Homo sapiens Centrobin (CNTROB) [Q8N137]

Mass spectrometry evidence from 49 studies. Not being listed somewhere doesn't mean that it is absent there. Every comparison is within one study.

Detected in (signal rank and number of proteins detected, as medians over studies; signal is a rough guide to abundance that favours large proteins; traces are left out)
T-REx-293 cells [no. 1900 of 8900 (1 study)]
fibroblasts [no. 2700 of 7600 (1 study)]
IMR-90 cells [no. 3000 of 7500 (1 study)]
pancreatic cancer cells [no. 3300 of 7000 (2 studies, 3100 to 3600)]
PANC-1 cells [no. 3900 of 8400 (1 study)]
intestinal organoid monolayers [no. 3400 of 6300 (1 study)]
intestinal organoid monolayers (Homo sapiens with microbial community) [no. 3400 of 6300 (1 study)]
MDA-MB-231 cells [no. 4000 of 8000 (2 studies, 3400 to 4500)]
KBM-7 cells [no. 4100 of 7500 (1 study)]
mesenchymal stem cells [no. 3800 of 6300 (1 study)]
CD4+ T cells [no. 4200 of 7700 (1 study)]
D283 Med cells [no. 4700 of 9600 (1 study)]
A549 cells [no. 4400 of 7600 (2 studies, 3300 to 5500)]
skin tumor [no. 4200 of 6500 (1 study)]
Jurkat cells [no. 5000 of 7700 (1 study)]
iPSC-derived macrophages [no. 5600 of 9100 (1 study)]
OCI-Ly1 cells [no. 5400 of 7900 (1 study)]
LP-1 cells [no. 5500 of 8100 (1 study)]
RC-K8 cells [no. 5500 of 7800 (1 study)]
JJN-3 cells [no. 5800 of 8400 (1 study)]
LS180 cells [no. 6700 of 11000 (1 study)]
A549 cells (Homo sapiens with Influenza A virus) [no. 5900 of 8600 (1 study)]
HEK293 cells [no. 6500 of 9900 (2 studies, 5900 to 7200)]
HCT116 cells [no. 7300 of 11000 (1 study)]
Huh7 cells [no. 7400 of 11000 (1 study)]
1321N1 cells [no. 7400 of 11000 (1 study)]
iPSC-derived cardiomyocytes [no. 7500 of 11000 (1 study)]

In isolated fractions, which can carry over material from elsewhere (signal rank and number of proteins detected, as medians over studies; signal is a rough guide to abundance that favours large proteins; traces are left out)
KE-37 cells, centrosomes [no. 170 of 3000 (1 study)]
H1299 cells, nuclear inclusions [no. 640 of 3300 (1 study)]

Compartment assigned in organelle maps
centrosome [HEK293 cells]
mitochondrial matrix (UniProt gives cytoplasm and cytoskeleton) [HCC827 cells]
mitochondrial membrane (UniProt gives cytoplasm and cytoskeleton) [U251 cells]

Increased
H9 human embryonic stem cells differentiating into induced neurons by NGN2 induction | day 6 vs day 0 of neuronal differentiation | 1.4× (n=2)
H9 human embryonic stem cells differentiating into induced neurons by NGN2 induction | day 8 vs day 0 of neuronal differentiation | 1.6× (n=2)
H9 human embryonic stem cells differentiating into induced neurons by NGN2 induction | day 10 vs day 0 of neuronal differentiation | 2× (n=2)
H9 human embryonic stem cells differentiating into induced neurons by NGN2 induction | day 12 vs day 0 of neuronal differentiation | 2.4× (n=2)
human KOLF2.1J iPSCs differentiated into neurons in culture | day 3 of neuronal differentiation vs undifferentiated iPSCs | 3.1× (n=5)
human KOLF2.1J iPSCs differentiated into neurons in culture | day 7 of neuronal differentiation vs undifferentiated iPSCs | 1.8× (n=5)
human KOLF2.1J iPSCs differentiated into neurons in culture | day 14 of neuronal differentiation vs undifferentiated iPSCs | 5.5× (n=5)
human KOLF2.1J iPSCs differentiated into neurons in culture | day 28 of neuronal differentiation vs undifferentiated iPSCs | 4.8× (n=5)
human Ff-I01 iPSCs differentiated into hepatocyte-like cells in 2D culture | day 7 of differentiation vs day 0 iPSCs | 1.5× (n=3)
human Ff-I01 iPSCs differentiated into hepatocyte-like cells in 2D culture | day 11 of differentiation vs day 0 iPSCs | 1.4× (n=3)

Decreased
primary B cells isolated from human peripheral blood and cultured | EBV infection (2 days) vs uninfected | 1.6× (n=3)
primary B cells isolated from human peripheral blood and cultured | EBV infection (4 days) vs uninfected | 3.1× (n=3)
primary B cells isolated from human peripheral blood and cultured | EBV infection (7 days) vs uninfected | 2.8× (n=3)
primary B cells isolated from human peripheral blood and cultured | EBV infection (14 days) vs uninfected | 2.7× (n=3)
primary B cells isolated from human peripheral blood and cultured | EBV infection (28 days) vs uninfected | 2× (n=3)
human HEK293T cells | MG132 vs DMSO in cysteine-free medium | 1.9× (n=4)
human ReNcell neural stem cells differentiated into neurons | day 8 vs day 0 of neuronal induction, 2D culture | 1.9× (n=2)
human ReNcell neural stem cells differentiated into neurons | day 18 vs day 0 of neuronal induction, 2D culture | 2.1× (n=2)

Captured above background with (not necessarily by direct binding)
engineered vascular tissues (fibrin-based 3D hydrogels) from primary human aortic smooth muscle cells, deglycosylated | guanidine-extracted ECM-enriched fraction vs tissue lysis buffer soluble fraction | 7× (n=7)
anti-IGF2BP3 or control IgG immunoprecipitates from human HCT116 cells | anti-IGF2BP3 pull-down vs control IgG, DMSO vehicle | 100× (n=3)
anti-IGF2BP3 or control IgG immunoprecipitates from human HCT116 cells | anti-IGF2BP3 pull-down with RNase wash vs control IgG, DMSO vehicle | 170× (n=3)
streptavidin pull-downs of biotinylated proteins from human HEK293 (Flp-In T-REx) cells expressing PSMA4-miniTurbo vs streptavidin pull-downs of biotinylated proteins from human HEK293 (Flp-In T-REx) cells expressing miniTurbo alone | PSMA4-miniTurbo pull-down vs miniTurbo-only control pull-down, both untreated | 2.8× (n=4)
APEX2 proximity-labelling streptavidin pull-downs from human HEK293 Flp-In T-REx cells | APEX2-ULK1 vs APEX2 alone, both with non-targeting siRNA | quantified only in APEX2-ULK1, control siRNA (n=3)
streptavidin pull-downs of APEX2-biotinylated proteins from human HEK293T cells | late endosome/lysosome APEX2 (LAMTOR1) vs cytosolic APEX2 (NES) | 9.8× (n=3)
streptavidin pull-downs of biotinylated proteins from human HEK293 T-REx cells expressing miniTurboID-V5 | PRICKLE3 miniTurboID vs miniTurboID alone | 3.2× (n=5)
centrosome-bait immunoprecipitates from iPSC-derived human neural stem cells (day 15) | Centrobin pull-down vs no-antibody control, DMSO-treated | quantified only in Centrobin DMSO (n=4)
centrosome-bait immunoprecipitates from iPSC-derived human neural stem cells (day 15) | Centrobin pull-down vs no-antibody control, both nocodazole-treated | quantified only in Centrobin nocodazole (n=4)
anti-EVI1 immunoprecipitates from nuclear lysates of human MUTZ3 cells vs IgG control immunoprecipitates from nuclear lysates of human MUTZ3 cells | EVI1 IP vs IgG IP, in 4x PLASS control cells | quantified only in EVI1 IP PLASS (n=3)
anti-HA immunoprecipitates from thymidine-synchronized S-phase human MV4-11 cells | HA-AURORA A pull-down vs empty vector control | quantified only in AURKA bait (n=2)

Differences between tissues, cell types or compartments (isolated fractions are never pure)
Homo sapiens CD4+ T cells | nucleus vs cytosol, resting cells | 2× higher (n=3)

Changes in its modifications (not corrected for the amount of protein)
S154 phosphorylation (Q8N137): human SU-DHL-4 cells | additional 10% serum (10 min) vs untreated | 16× higher (n=4)
S78 phosphorylation (Q8N137): human retinal pigment epithelial cells | USP7 inhibitor (2 h) vs untreated | 1.4× higher (n=3)
S78 phosphorylation (Q8N137): human retinal pigment epithelial cells | USP7 inhibitor (4 h) vs untreated | 1.6× higher (n=2)
S78 phosphorylation (Q8N137): human retinal pigment epithelial cells | okadaic acid vs untreated | 1.6× higher (n=3)
S80 phosphorylation (Q8N137): human retinal pigment epithelial cells | USP7 inhibitor (2 h) vs untreated | 1.4× higher (n=3)
S80 phosphorylation (Q8N137): human retinal pigment epithelial cells | USP7 inhibitor (4 h) vs untreated | 1.5× higher (n=2)
S80 phosphorylation (Q8N137): human retinal pigment epithelial cells | okadaic acid vs untreated | 1.5× higher (n=3)